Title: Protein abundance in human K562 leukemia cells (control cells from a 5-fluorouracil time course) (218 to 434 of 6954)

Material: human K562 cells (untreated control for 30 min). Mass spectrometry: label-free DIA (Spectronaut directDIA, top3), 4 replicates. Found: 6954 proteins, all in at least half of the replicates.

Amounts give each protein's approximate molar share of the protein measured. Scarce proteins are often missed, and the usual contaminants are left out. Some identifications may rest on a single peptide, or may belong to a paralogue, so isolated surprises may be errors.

rank	gene name	abundance (%)
218	LRRC59	0.073
219	G6PD	0.073
220	CCT7	0.073
221	VDAC3	0.072
222	RPL9	0.072
223	VARS1	0.072
224	CCT2	0.071
225	YWHAE	0.071
226	TOMM22	0.071
227	NONO	0.071
228	HSP90AB4P	0.071
229	HSP90AB2P	0.071
230	DHX9	0.07
231	RHOC	0.07
232	U2AF2	0.069
233	TPM3	0.069
234	RPS21	0.069
235	YWHAG	0.069
236	RPL10	0.069
237	DARS1	0.069
238	XRCC6	0.068
239	ADH5	0.068
240	RPL36	0.068
241	DDOST	0.068
242	CSE1L	0.067
243	SND1	0.067
244	ST13	0.067
245	RPL23A	0.067
246	RPL38	0.067
247	NACA	0.067
248	SNRPB	0.066
249	TBCA	0.066
250	EEF1B2	0.066
251	HNRNPDL	0.066
252	UBE2V1	0.066
253	UBE2N	0.066
254	TFRC	0.065
255	LRPPRC	0.065
256	LMAN2	0.065
257	NSMCE4A	0.064
258	H2AZ1/H2AZ2	0.064
259	PCNA	0.064
260	SRSF2	0.064
261	CLTA	0.064
262	PRDX3	0.063
263	RPL26L1	0.063
264	SRSF6	0.063
265	YARS1	0.063
266	PSMA7	0.062
267	DDX3X	0.062
268	SSBP1	0.062
269	PSMB2	0.062
270	RPL3	0.061
271	SNRPD2	0.061
272	AK2	0.061
273	RBBP4	0.06
274	RPLP1	0.06
275	PSMA1	0.06
276	EEF1D	0.06
277	YBX1	0.06
278	DDX21	0.06
279	TARS1	0.06
280	CS	0.059
281	SNRNP70	0.059
282	ELAVL1	0.059
283	MAPK1	0.059
284	PSMA5	0.059
285	COPA	0.058
286	ATP5MF	0.058
287	LGALS1	0.058
288	PRDX5	0.057
289	HINT1	0.057
290	RPL23	0.056
291	RPL35A	0.056
292	PRKDC	0.056
293	RPS17	0.056
294	CAPZB	0.056
295	PNP	0.056
296	SLC25A3	0.055
297	PRDX4	0.055
298	CAPZA1	0.055
299	FH	0.055
300	PGD	0.055
301	LMNB2	0.054
302	RPL24	0.053
303	EIF4A3	0.053
304	DLD	0.052
305	HADHA	0.052
306	CALU	0.052
307	RPS27L	0.052
308	PSME1	0.052
309	SUB1	0.052
310	SARS1	0.052
311	VAT1	0.052
312	PHGDH	0.051
313	COX5B	0.051
314	PSMC3	0.051
315	RPS24	0.051
316	RPL34	0.051
317	MCM2	0.05
318	RUVBL2	0.05
319	RPN1	0.05
320	OAT	0.05
321	KRT18	0.05
322	CAPN1	0.05
323	KPNB1	0.05
324	KPNA2	0.049
325	TMSB4X	0.049
326	ABCB6	0.049
327	HADHB	0.049
328	PDCD5	0.049
329	ALDH2	0.048
330	RAB7A	0.048
331	RHAG	0.048
332	PABPC4	0.048
333	CAP1	0.048
334	ARPC4	0.048
335	HPRT1	0.047
336	ERP29	0.047
337	KLHL7	0.047
338	GLRX3	0.047
339	CMBL	0.047
340	SSR4	0.047
341	RPL32	0.047
342	SRSF3	0.047
343	PSME3	0.046
344	TMPO	0.046
345	HSPA4	0.046
346	LSM3	0.046
347	RPL36A	0.046
348	ACADM	0.046
349	RPS5	0.046
350	EZR	0.046
351	RSL1D1	0.045
352	PPA1	0.045
353	ETFA	0.045
354	TXNDC12	0.045
355	HYOU1	0.045
356	ANGPTL1	0.045
357	LONP1	0.045
358	UBA1	0.045
359	ACP1	0.045
360	RAB1B	0.044
361	RPS11	0.044
362	RAB5A	0.044
363	CDC37	0.044
364	ATP1A1	0.044
365	UBE2I	0.044
366	S100A11	0.044
367	AIFM1	0.043
368	ATP2A2	0.043
369	DYNC1H1	0.043
370	AARS1	0.043
371	TXNDC5	0.043
372	ACTN4	0.043
373	UBE2K	0.043
374	C1QBP	0.043
375	PSMD5	0.043
376	RPL28	0.043
377	IARS1	0.043
378	LMNB1	0.043
379	RTN4	0.042
380	SLC25A1	0.042
381	VCL	0.042
382	NARS1	0.042
383	PDCD6IP	0.042
384	SHMT2	0.042
385	ZCCHC8	0.042
386	TRIM28	0.042
387	EIF3C	0.041
388	HEXB	0.041
389	EIF5	0.041
390	SRSF7	0.041
391	EIF3B	0.041
392	GARS1	0.041
393	SRSF9	0.041
394	ATIC	0.041
395	PYCR1	0.041
396	PTBP2	0.04
397	FARSB	0.04
398	SNU13	0.04
399	SERBP1	0.04
400	PSMA3	0.04
401	PSMD13	0.04
402	SRM	0.04
403	SSR1	0.04
404	MOV10	0.04
405	UQCRFS1	0.04
406	ACLY	0.04
407	SNRPD1	0.04
408	ARCN1	0.04
409	DECR1	0.04
410	RAB11B	0.04
411	SERPINB6	0.04
412	THRAP3	0.04
413	SAFB2	0.04
414	MAPK6	0.04
415	BZW2	0.039
416	ACAT1	0.039
417	FUBP1	0.039
418	IDH2	0.039
419	SDHA	0.039
420	FKBP3	0.039
421	CMPK1	0.039
422	PSMD14	0.039
423	PPP2R1A	0.039
424	HNRNPF	0.039
425	CSTB	0.039
426	MATR3	0.039
427	COX4I1	0.038
428	HDAC1	0.038
429	SFXN1	0.038
430	COX7C	0.038
431	CUTA	0.038
432	RCC2	0.038
433	ALDOC	0.038
434	FKBP1A	0.038